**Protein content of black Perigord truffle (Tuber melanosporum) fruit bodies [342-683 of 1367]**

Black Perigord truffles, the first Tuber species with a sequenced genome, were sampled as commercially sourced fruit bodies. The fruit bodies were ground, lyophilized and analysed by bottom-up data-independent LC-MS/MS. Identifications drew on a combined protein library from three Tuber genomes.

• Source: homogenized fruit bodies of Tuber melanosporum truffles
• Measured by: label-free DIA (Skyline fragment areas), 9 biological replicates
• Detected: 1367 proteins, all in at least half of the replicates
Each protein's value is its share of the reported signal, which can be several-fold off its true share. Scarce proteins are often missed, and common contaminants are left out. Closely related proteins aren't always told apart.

(Perigord truffle) hypothetical protein (GSTUM_00010155001): 0.044%; (Perigord truffle) hypothetical protein (GSTUM_00001781001): 0.044%; Importin-95 (GSTUAT00005296001): 0.044%; Acetyltransferase component of pyruvate dehydrogenase complex (GSTUM_00001753001): 0.044%; (Perigord truffle) hypothetical protein (GSTUM_00009010001): 0.044%; Cystathionine beta-synthase (GSTUAT00003557001): 0.044%; (Perigord truffle) hypothetical protein (GSTUM_00003867001): 0.044%; Ketol-acid reductoisomerase, mitochondrial (GSTUAT00007711001): 0.044%; Peptidyl-prolyl cis-trans isomerase (GSTUAT00002687001): 0.043%; Polyadenylate-binding protein (GSTUAT00003522001): 0.043%; 3-isopropylmalate dehydrogenase (GSTUM_00006378001): 0.043%; (Perigord truffle) hypothetical protein (GSTUM_00008261001): 0.043%; Glucose-methanol-choline oxidoreductase N-terminal domain-containing protein (GSTUAT00003889001): 0.043%; Phosphotransferase (GSTUAT00003246001): 0.043%; N-terminal nucleophile aminohydrolase (C7212DRAFT_196785): 0.043%; (Perigord truffle) hypothetical protein (GSTUM_00010781001): 0.043%; PABS domain-containing protein (GSTUAT00008565001): 0.043%; Alpha-mannosidase (GSTUM_00006536001): 0.042%; Peptide hydrolase (GSTUAT00003042001): 0.042%; Uncharacterized protein (GSTUAT00004624001): 0.042%; Amine oxidase (GSTUM_00008554001): 0.042%; 40S ribosomal protein S4 (GSTUAT00001639001): 0.042%; phenylalanine--tRNA ligase (GSTUAT00003107001): 0.042%.
(Perigord truffle) hypothetical protein (GSTUM_00001924001): 0.042%; ATP synthase subunit 5, mitochondrial (GSTUM_00003355001): 0.041%; FMN-dependent alpha-hydroxy acid dehydrogenase (C7212DRAFT_283869): 0.041%; Ubiquitin-activating enzyme E1 1 (GSTUAT00001569001): 0.041%; (Perigord truffle) hypothetical protein (GSTUM_00011281001): 0.041%; (Perigord truffle) hypothetical protein (GSTUM_00002926001): 0.041%; Proteasome subunit alpha type (GSTUAT00008844001): 0.04%; ATP synthase subunit beta (C7212DRAFT_326570): 0.04%; Nicotinamide N-methyltransferase (GSTUAT00003104001): 0.04%; (Perigord truffle) hypothetical protein (GSTUM_00001952001): 0.04%; Probable beta-glucosidase E (GSTUAT00002869001): 0.04%; Histone H2B (GSTUAT00004656001): 0.04%; Transaldolase (C7212DRAFT_330597): 0.04%; Delta-aminolevulinic acid dehydratase (GSTUAT00002399001): 0.039%; 40S ribosomal protein S3 (GSTUM_00010444001): 0.039%; Actin binding protein (C7212DRAFT_355347): 0.039%; Septin-type G domain-containing protein (GSTUAT00006298001): 0.039%; (Perigord truffle) hypothetical protein (GSTUM_00008354001): 0.039%; 26S proteasome regulatory subunit 7 homolog (GSTUAT00003859001): 0.039%; Phosphoglycerate kinase (GSTUAT00008644001): 0.039%; Aldehyde dehydrogenase (GSTUAT00001537001): 0.039%; Uncharacterized protein (GSTUAT00002552001): 0.038%; UV excision repair protein RAD23 (GSTUAT00005853001): 0.038%.
BHLH domain-containing protein (GSTUAT00002006001): 0.038%; Mitochondrial fission process protein 1 (C7212DRAFT_328995): 0.038%; homocitrate synthase (C7212DRAFT_319086): 0.038%; Inorganic pyrophosphatase (GSTUM_00010440001): 0.038%; Serine/threonine-protein phosphatase (GSTUAT00001621001): 0.038%; Carbohydrate-Binding Module Family 48 protein (C7212DRAFT_326909): 0.038%; Pentafunctional AROM polypeptide (GSTUM_00004770001): 0.038%; 1,4-alpha-glucan-branching enzyme (GSTUAT00007617001): 0.037%; (Perigord truffle) hypothetical protein (GSTUM_00002320001): 0.037%; Acyl-CoA dehydrogenase NM domain-like protein (GSTUAT00004983001): 0.037%; CID domain-containing protein (GSTUAT00005925001): 0.037%; (Perigord truffle) hypothetical protein (GSTUM_00007342001): 0.037%; Hyaluronan/mRNA-binding protein domain-containing protein (C7212DRAFT_365012): 0.037%; Glucose-6-phosphate 1-dehydrogenase (GSTUM_00008696001): 0.037%; GroES-like protein (C7212DRAFT_306853): 0.037%; Ribosomal protein L30 ferredoxin-like fold domain-containing protein (GSTUAT00008637001): 0.036%; (Perigord truffle) hypothetical protein (GSTUM_00000734001): 0.036%; Citrate synthase (GSTUAT00002063001): 0.036%; peptidylprolyl isomerase (GSTUM_00010499001): 0.036%; Alpha-L-rhamnosidase six-hairpin glycosidase domain-containing protein (GSTUAT00000679001): 0.036%; 40S ribosomal protein S17 (GSTUAT00004406001): 0.036%; Carboxypeptidase (GSTUM_00004304001): 0.036%; (Perigord truffle) hypothetical protein (GSTUM_00008776001): 0.036%.
MTHFR SAM-binding regulatory domain-containing protein (GSTUAT00008621001): 0.036%; (Perigord truffle) hypothetical protein (GSTUM_00004058001): 0.036%; CENP-V/GFA domain-containing protein (GSTUAT00006383001): 0.036%; Ppx-GppA-domain-containing protein (C7212DRAFT_281059): 0.036%; Succinate dehydrogenase [ubiquinone] flavoprotein subunit, mitochondrial (GSTUAT00003858001): 0.036%; RRM domain-containing protein (GSTUAT00008892001): 0.036%; Inosine-5'-monophosphate dehydrogenase (GSTUAT00008057001): 0.035%; (Perigord truffle) hypothetical protein (GSTUM_00001775001): 0.035%; (Perigord truffle) hypothetical protein (GSTUM_00011430001): 0.035%; Peptidyl-prolyl cis-trans isomerase (GSTUM_00009594001): 0.035%; (Perigord truffle) hypothetical protein (GSTUM_00007453001): 0.035%; (Perigord truffle) hypothetical protein (GSTUM_00006475001): 0.035%; NADH-ubiquinone oxidoreductase 78 kDa subunit, mitochondrial (GSTUAT00004377001): 0.035%; (Perigord truffle) hypothetical protein (GSTUM_00001719001): 0.035%; Cytochrome c oxidase subunit 6, mitochondrial (GSTUAT00007465001): 0.034%; Peptidase M28 domain-containing protein (GSTUAT00008094001): 0.034%; Pyrroline-5-carboxylate reductase (C7212DRAFT_358742): 0.034%; Eukaryotic translation initiation factor 3 subunit M (GSTUAT00001990001): 0.034%; (Perigord truffle) hypothetical protein (GSTUM_00009464001): 0.034%; Succinate dehydrogenase [ubiquinone] iron-sulfur subunit, mitochondrial (GSTUAT00000494001): 0.034%; ATP synthase subunit d, mitochondrial (GSTUM_00004291001): 0.034%; Carbamoyl phosphate synthase arginine-specific large chain, mitochondrial (GSTUAT00005766001): 0.033%; Thioredoxin reductase (GSTUM_00008708001): 0.033%.
ATP-dependent RNA helicase FAL1 (GSTUAT00005709001): 0.033%; Catalase (C7212DRAFT_328608): 0.033%; Aldo/keto reductase (C7212DRAFT_331454): 0.033%; (Perigord truffle) hypothetical protein (GSTUM_00000288001): 0.033%; Branched-chain-amino-acid aminotransferase (GSTUM_00000969001): 0.033%; Ribosomal protein L11 C-terminal domain-containing protein (GSTUAT00008563001): 0.033%; Proteasome alpha-type subunits domain-containing protein (GSTUAT00003937001): 0.033%; Asp-domain-containing protein (C7212DRAFT_326638): 0.032%; Carbohydrate-Binding Module Family 18/Copper radical oxidase (C7212DRAFT_351099): 0.032%; DUF1960-domain-containing protein (C7212DRAFT_326023): 0.032%; Guanine nucleotide-binding protein subunit alpha (GSTUAT00001867001): 0.032%; Cysteine synthase 1 (C7212DRAFT_285920): 0.032%; RRM domain-containing protein (C7212DRAFT_359356): 0.032%; (Perigord truffle) hypothetical protein (GSTUM_00005228001): 0.032%; proline--tRNA ligase (GSTUM_00009790001): 0.032%; Serine/threonine-protein phosphatase (GSTUAT00003671001): 0.032%; RRM domain-containing protein (GSTUAT00000771001): 0.032%; Glutathione reductase (C7212DRAFT_198253): 0.031%; (Perigord truffle) hypothetical protein (GSTUM_00004141001): 0.031%; (Perigord truffle) hypothetical protein (GSTUM_00010671001): 0.031%; (Perigord truffle) hypothetical protein (GSTUM_00001923001): 0.031%; 26S proteasome regulatory subunit RPN2 (GSTUAT00003079001): 0.031%; homocitrate synthase (GSTUAT00008723001): 0.031%.
Amino acid permease/ SLC12A domain-containing protein (GSTUAT00005175001): 0.031%; (Perigord truffle) hypothetical protein (GSTUM_00002887001): 0.031%; CobW/HypB/UreG nucleotide-binding domain-containing protein (GSTUAT00002735001): 0.031%; 2-oxoglutarate dehydrogenase, mitochondrial (GSTUAT00004109001): 0.031%; 1,3-beta-glucanosyltransferase (GSTUAT00006205001): 0.031%; Superoxide dismutase (GSTUM_00000647001): 0.03%; 6-phosphogluconolactonase (GSTUM_00012117001): 0.03%; Uncharacterized protein (GSTUAT00000014001): 0.03%; Probable quinone oxidoreductase (C7212DRAFT_313832): 0.03%; ATP synthase subunit delta, mitochondrial (GSTUM_00002166001): 0.03%; Argininosuccinate synthase (GSTUM_00003467001): 0.03%; Cytochrome P450 (GSTUAT00006927001): 0.03%; Thiolase N-terminal domain-containing protein (GSTUAT00006604001): 0.03%; (Perigord truffle) hypothetical protein (GSTUM_00012191001): 0.03%; peptidylprolyl isomerase (GSTUM_00000766001): 0.03%; Importin N-terminal domain-containing protein (C7212DRAFT_301517): 0.03%; mitochondrial processing peptidase (C7212DRAFT_360359): 0.03%; glycine--tRNA ligase (GSTUAT00007061001): 0.03%; ATP citrate synthase (GSTUAT00004741001): 0.029%; proline--tRNA ligase (GSTUAT00003869001): 0.029%; UDP-N-acetylglucosamine diphosphorylase (GSTUAT00007681001): 0.029%; (Perigord truffle) hypothetical protein (GSTUM_00012218001): 0.029%; Dipeptidyl-peptidase V (C7212DRAFT_340312): 0.029%.
Serine/threonine-protein phosphatase (GSTUAT00008063001): 0.029%; (Perigord truffle) hypothetical protein (GSTUM_00000007001): 0.029%; Uncharacterized protein (GSTUAT00007033001): 0.029%; Succinate--CoA ligase [ADP-forming] subunit alpha, mitochondrial (GSTUAT00002229001): 0.029%; aspartyl aminopeptidase (C7212DRAFT_202324): 0.028%; (Perigord truffle) hypothetical protein (GSTUM_00005364001): 0.028%; (Perigord truffle) hypothetical protein (GSTUM_00010158001): 0.028%; YCII-related domain-containing protein (C7212DRAFT_166732): 0.028%; Alanine--tRNA ligase (ALA1): 0.028%; (Perigord truffle) hypothetical protein (GSTUM_00004155001): 0.028%; TATA-binding protein interacting (TIP20) domain-containing protein (GSTUAT00001441001): 0.028%; protein disulfide-isomerase (C7212DRAFT_328329): 0.028%; 2-oxoglutarate reductase (GSTUAT00001032001): 0.028%; Dipeptidyl-peptidase V (GSTUAT00005755001): 0.028%; Phosphoenolpyruvate carboxykinase (ATP) (GSTUM_00006989001): 0.028%; Aminomethyltransferase (GSTUAT00008931001): 0.028%; Glucose-6-phosphate 1-epimerase (GSTUM_00000424001): 0.028%; (Perigord truffle) hypothetical protein (GSTUM_00001999001): 0.028%; T-complex protein 1 subunit epsilon (GSTUAT00009058001): 0.028%; ATP synthase subunit 4 (C7212DRAFT_307755): 0.028%; GTP-binding protein ypt1 (GSTUAT00004610001): 0.028%; (Perigord truffle) hypothetical protein (GSTUM_00007516001): 0.028%; Cyanate hydratase (cyn1): 0.028%.
(Perigord truffle) hypothetical protein (GSTUM_00012089001): 0.027%; 3-isopropylmalate dehydratase (GSTUAT00006396001): 0.027%; Mitochondrial import inner membrane translocase subunit (GSTUAT00005216001): 0.027%; NAD-specific glutamate dehydrogenase (GSTUAT00005362001): 0.027%; 26S proteasome regulatory subunit 4 homolog (GSTUAT00005266001): 0.027%; (Perigord truffle) hypothetical protein (GSTUM_00004219001): 0.027%; Lysine--tRNA ligase (GSTUM_00002716001): 0.027%; Histone H3 (GSTUM_00006685001): 0.027%; (Perigord truffle) hypothetical protein (GSTUM_00001682001): 0.027%; methionine--tRNA ligase (GSTUM_00008601001): 0.027%; Pyruvate dehydrogenase E1 component subunit beta (GSTUM_00007537001): 0.027%; Uncharacterized protein (GSTUAT00005552001): 0.027%; Copper acquisition factor BIM1-like domain-containing protein (C7212DRAFT_183252): 0.027%; GCS light chain (GSTUM_00007611001): 0.026%; Uncharacterized protein (GSTUAT00003268001): 0.026%; Ubiquitin-like modifier-activating enzyme ATG7 (GSTUAT00004255001): 0.026%; RNA helicase (GSTUAT00005016001): 0.026%; glycogenin glucosyltransferase (GSTUAT00008949001): 0.026%; dihydrolipoyllysine-residue (2-methylpropanoyl)transferase (GSTUAT00008654001): 0.026%; RRM domain-containing protein (GSTUAT00001483001): 0.026%; Het-C-domain-containing protein (GSTUAT00001947001): 0.026%; Protein phosphatase PP2A regulatory subunit B (GSTUAT00009097001): 0.026%; glucan 1,3-beta-glucosidase (GSTUAT00001647001): 0.025%.
Probable Xaa-Pro aminopeptidase P (GSTUAT00004948001): 0.025%; glutamine--fructose-6-phosphate transaminase (isomerizing) (GSTUAT00008715001): 0.025%; acetyl-CoA C-acyltransferase (GSTUM_00011577001): 0.025%; Cytochrome c oxidase subunit 4, mitochondrial (GSTUAT00002358001): 0.025%; (Perigord truffle) hypothetical protein (GSTUM_00010437001): 0.025%; HECT-type E3 ubiquitin transferase (GSTUAT00008176001): 0.025%; 26S proteasome regulatory subunit RPN1 (GSTUAT00000067001): 0.025%; Glucooligosaccharide oxidase (C7212DRAFT_278867): 0.025%; 26S proteasome regulatory subunit 6B homolog (GSTUAT00002761001): 0.025%; Uncharacterized protein (GSTUAT00007893001): 0.025%; HSP20-like chaperone (C7212DRAFT_223557): 0.025%; (Perigord truffle) hypothetical protein (GSTUM_00002247001): 0.025%; Probable endonuclease LCL3 (GSTUAT00007538001): 0.025%; Protein kinase domain-containing protein (GSTUAT00004694001): 0.025%; (Perigord truffle) hypothetical protein (GSTUM_00002751001): 0.025%; CENP-V/GFA domain-containing protein (GSTUAT00002421001): 0.025%; 40S ribosomal protein S22 (GSTUAT00002232001): 0.025%; Phosphoglucomutase (C7212DRAFT_285172): 0.025%; Pyruvate carboxylase (GSTUAT00005117001): 0.025%; Isocitrate dehydrogenase [NADP] (GSTUAT00005426001): 0.024%; aspartyl aminopeptidase (GSTUM_00009719001): 0.024%; Small ribosomal subunit protein uS15 N-terminal domain-containing protein (GSTUAT00002838001): 0.024%; P-loop containing nucleoside triphosphate hydrolase protein (C7212DRAFT_280459): 0.024%.
60S acidic ribosomal protein P0 (GSTUAT00005744001): 0.024%; PCI domain-containing protein (GSTUAT00007794001): 0.024%; Phosphotransferase (GSTUM_00006856001): 0.024%; CRAL-TRIO domain-containing protein (GSTUAT00003579001): 0.024%; 1,3-beta-glucanosyltransferase (C7212DRAFT_230446): 0.024%; (Perigord truffle) hypothetical protein (GSTUM_00005522001): 0.024%; MPN domain-containing protein (GSTUAT00005942001): 0.024%; T-complex protein 1 subunit zeta (GSTUM_00008182001): 0.024%; assimilatory sulfite reductase (NADPH) (C7212DRAFT_160122): 0.024%; H(+)-transporting two-sector ATPase (GSTUM_00004381001): 0.024%; Alkaline phosphatase (GSTUAT00005995001): 0.023%; Adenylosuccinate lyase (GSTUAT00002931001): 0.023%; Phosphomannomutase (GSTUM_00009989001): 0.023%; (Perigord truffle) hypothetical protein (GSTUM_00008150001): 0.023%; 6-phosphogluconolactonase (C7212DRAFT_301112): 0.023%; AAA+ ATPase domain-containing protein (GSTUAT00004327001): 0.023%; Probable Xaa-Pro aminopeptidase P (C7212DRAFT_183337): 0.023%; (Perigord truffle) hypothetical protein (GSTUM_00004644001): 0.023%; ATP-dependent RNA helicase DED1 (GSTUAT00002671001): 0.023%; Cytochrome c oxidase polypeptide V (GSTUAT00004379001): 0.023%; tyrosinase (C7212DRAFT_359685): 0.023%; DHHA2 domain-containing protein (GSTUAT00005348001): 0.023%; RRM domain-containing protein (GSTUAT00008257001): 0.023%.
Fructose-bisphosphate aldolase (C7212DRAFT_333098): 0.023%; RRM domain-containing protein (GSTUAT00008526001): 0.022%; AAA+ ATPase domain-containing protein (C7212DRAFT_312681): 0.022%; acetyl-CoA C-acyltransferase (GSTUAT00002539001): 0.022%; STI1 domain-containing protein (GSTUAT00001331001): 0.022%; (Perigord truffle) hypothetical protein (GSTUM_00002514001): 0.022%; (Perigord truffle) hypothetical protein (GSTUM_00010508001): 0.022%; Isocitrate dehydrogenase [NAD] subunit 1, mitochondrial (GSTUAT00002672001): 0.022%; Pyruvate kinase (C7212DRAFT_325901): 0.022%; Chitin-binding type-1 domain-containing protein (GSTUAT00007193001): 0.022%; Mandelate racemase/muconate lactonizing enzyme C-terminal domain-containing protein (GSTUAT00007173001): 0.022%; (Perigord truffle) hypothetical protein (GSTUM_00004708001): 0.022%; FAD-binding PCMH-type domain-containing protein (GSTUAT00006741001): 0.021%; Pyruvate dehydrogenase E1 component subunit beta (GSTUAT00006244001): 0.021%; Rab GDP dissociation inhibitor (C7212DRAFT_330217): 0.021%; Importin N-terminal domain-containing protein (GSTUAT00006214001): 0.021%; Proteasome subunit alpha type (GSTUAT00002952001): 0.021%; Small ribosomal subunit protein uS17 N-terminal domain-containing protein (GSTUAT00006089001): 0.021%; Dihydrolipoyl dehydrogenase (GSTUAT00007801001): 0.021%; Malate synthase (GSTUAT00006484001): 0.021%; GST N-terminal domain-containing protein (C7212DRAFT_330914): 0.021%; 1,3-beta-glucanosyltransferase (GSTUM_00007490001): 0.021%; Uncharacterized protein (GSTUAT00005872001): 0.021%.
Prohibitin (GSTUAT00007913001): 0.021%; 2-methylcitrate dehydratase (GSTUAT00002054001): 0.021%; 6,7-dimethyl-8-ribityllumazine synthase (C7212DRAFT_342624): 0.021%; Uncharacterized protein (GSTUAT00002693001): 0.021%; NAD(P)-binding protein (C7212DRAFT_288151): 0.021%; 2,3-bisphosphoglycerate-independent phosphoglycerate mutase (GSTUM_00008020001): 0.021%; Cholesterol oxidase (GSTUM_00004203001): 0.021%; cAMP-dependent protein kinase regulatory subunit (GSTUAT00000619001): 0.021%; Importin subunit alpha (GSTUAT00000425001): 0.021%; Uncharacterized protein (GSTUAT00009189001): 0.021%; Glycogen debranching enzyme (GSTUM_00004119001): 0.021%; 3-isopropylmalate dehydrogenase (GSTUAT00007492001): 0.021%; Cytochrome P450 (C7212DRAFT_353597): 0.021%; NADH-cytochrome b5 reductase (GSTUAT00003833001): 0.021%; proteasome endopeptidase complex (GSTUAT00000140001): 0.021%; PUL domain-containing protein (GSTUAT00007510001): 0.021%; WSC-domain-containing protein (C7212DRAFT_296866): 0.021%; Uncharacterized protein (C7212DRAFT_348666): 0.02%; Imidazoleglycerol-phosphate dehydratase (GSTUAT00003983001): 0.02%; 40S ribosomal protein S16 (GSTUAT00008179001): 0.02%; Cysteine synthase 1 (GSTUM_00003830001): 0.02%; Proteasome subunit beta (GSTUM_00000459001): 0.02%; Ras-like protein (GSTUAT00001567001): 0.02%.
Zn(2)-C6 fungal-type domain-containing protein (GSTUAT00001543001): 0.02%; SMP-30/Gluconolactonase/LRE-like region domain-containing protein (GSTUAT00001962001): 0.02%; Exportin-1 C-terminal domain-containing protein (GSTUAT00002796001): 0.02%; Chitin synthase (GSTUAT00004913001): 0.02%; alpha-glucosidase (GSTUM_00010862001): 0.02%; Ubiquitin carboxyl-terminal hydrolase (GSTUM_00005527001): 0.02%; 2-oxoglutarate dehydrogenase, mitochondrial (GSTUM_00000661001): 0.02%; Glycine zipper 2TM domain-containing protein (C7212DRAFT_361942): 0.02%; RuvB-like helicase (GSTUAT00006239001): 0.02%; Multifunctional fusion protein (C7212DRAFT_187984): 0.02%; ABM domain-containing protein (C7212DRAFT_367233): 0.019%; (Perigord truffle) hypothetical protein (GSTUM_00006110001): 0.019%; Proteasome subunit alpha type (GSTUAT00005720001): 0.019%; Vacuolar transporter chaperone complex subunit 4 (GSTUAT00008771001): 0.019%; NAD(P)-binding protein (C7212DRAFT_310094): 0.019%; PPM-type phosphatase domain-containing protein (GSTUAT00001481001): 0.019%; Small COPII coat GTPase SAR1 (C7212DRAFT_202566): 0.019%; 6,7-dimethyl-8-ribityllumazine synthase (GSTUM_00001408001): 0.019%; Piwi-domain-containing protein (C7212DRAFT_231922): 0.019%; Diphosphomevalonate decarboxylase (GSTUAT00004959001): 0.019%; Glycylpeptide N-tetradecanoyltransferase (GSTUM_00010131001): 0.019%; Rho-GAP domain-containing protein (GSTUAT00002154001): 0.019%; Agmatinase (GSTUAT00007329001): 0.019%.
Glucose-6-phosphate isomerase (GSTUAT00007835001): 0.019%; thioredoxin-dependent peroxiredoxin (GSTUM_00003883001): 0.019%; Diphosphomevalonate decarboxylase (GSTUM_00005252001): 0.019%; Glc8 protein (GSTUAT00005315001): 0.019%; Adenylate kinase (ADK1): 0.019%; Multifunctional fusion protein (GSTUM_00003489001): 0.019%; glucokinase (GSTUAT00006554001): 0.018%; (Perigord truffle) hypothetical protein (GSTUM_00001748001): 0.018%; SHSP domain-containing protein (GSTUAT00004038001): 0.018%; Peptidase M20 dimerisation domain-containing protein (GSTUAT00001054001): 0.018%; T-complex protein 1 subunit delta (GSTUAT00002382001): 0.018%; MICOS complex subunit MIC60 (GSTUAT00004119001): 0.018%; Delta-aminolevulinic acid dehydratase (GSTUM_00011791001): 0.018%; (Perigord truffle) hypothetical protein (GSTUM_00005021001): 0.018%; FAS1 domain-containing protein (GSTUAT00005404001): 0.018%; MICOS complex subunit MIC60 (C7212DRAFT_360239): 0.018%; 60S acidic ribosomal protein P2 (GSTUAT00007286001): 0.018%; SPX domain-containing protein (GSTUAT00000644001): 0.018%; Uncharacterized protein (GSTUAT00002925001): 0.018%; Coronin (GSTUM_00010251001): 0.018%; K Homology domain-containing protein (GSTUAT00003229001): 0.018%; Uncharacterized protein (GSTUAT00006476001): 0.018%; Enoyl reductase (ER) domain-containing protein (GSTUAT00002959001): 0.018%.
Protein disulfide-isomerase (C7212DRAFT_292246): 0.018%; Uroporphyrinogen decarboxylase (GSTUAT00005736001): 0.018%; Amine oxidase (C7212DRAFT_300863): 0.018%; alpha-glucosidase (GSTUAT00001904001): 0.018%; (Perigord truffle) hypothetical protein (GSTUM_00005408001): 0.018%; Probable guanine deaminase (GSTUAT00005881001): 0.018%; Eukaryotic translation initiation factor 3 subunit F (GSTUM_00004946001): 0.017%; (Perigord truffle) hypothetical protein (GSTUM_00008920001): 0.017%; (Perigord truffle) hypothetical protein (GSTUM_00004923001): 0.017%; Ubiquitin-like domain-containing protein (GSTUAT00000758001): 0.017%; Uncharacterized protein (GSTUAT00005556001): 0.017%; Rab GDP dissociation inhibitor (GSTUAT00006384001): 0.017%; Dipeptidase (C7212DRAFT_196855): 0.017%; glutamine--tRNA ligase (GSTUAT00005728001): 0.017%; 60S ribosomal protein L27 (GSTUM_00008269001): 0.017%; KOW domain-containing protein (GSTUAT00000301001): 0.017%; Uncharacterized protein (GSTUAT00009081001): 0.017%; 1,3-beta-glucanosyltransferase (GSTUAT00007886001): 0.017%; Uncharacterized protein (C7212DRAFT_361520): 0.017%; Uncharacterized protein (GSTUAT00001991001): 0.017%.